Title: algR (Positive alginate biosynthesis regulatory protein), Pseudomonas aeruginosa

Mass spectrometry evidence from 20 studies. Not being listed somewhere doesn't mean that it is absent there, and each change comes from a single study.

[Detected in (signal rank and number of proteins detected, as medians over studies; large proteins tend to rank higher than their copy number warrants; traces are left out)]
cultured cells [#370 of 2700 (17 studies, middle half 320 to 830)]
cultured cells (Pseudomonas aeruginosa with Pseudomonas phage WCHPA-P1) [#610 of 3400 (1 study)]
cultured cells (Pseudomonas aeruginosa with Pseudomonas phage phiKZ) [#870 of 3000 (2 studies, 830 to 900)]
intracellular in epithelial cells (Pseudomonas aeruginosa with Homo sapiens) [#2100 of 4200 (1 study)]

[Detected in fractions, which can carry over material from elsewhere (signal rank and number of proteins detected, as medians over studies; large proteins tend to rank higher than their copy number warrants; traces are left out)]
cultured cells, membranes [#390 of 3600 (1 study)]

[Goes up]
hydrogen peroxide (2 h) vs untreated 2 h control, in Pseudomonas aeruginosa clinical isolate LESB58 grown in cation-adjusted Mueller-Hinton broth: 2.1-fold (n=4)
carbenicillin (4 h) vs untreated 4 h control, in Pseudomonas aeruginosa clinical isolate LESB58 grown in cation-adjusted Mueller-Hinton broth: 3.3-fold (n=4)

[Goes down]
nutrient-replete growth vs 48 h nitrogen starvation, in Pseudomonas aeruginosa UCBPP-PA14 cells in MOPS minimal medium: 7.2-fold (n=4)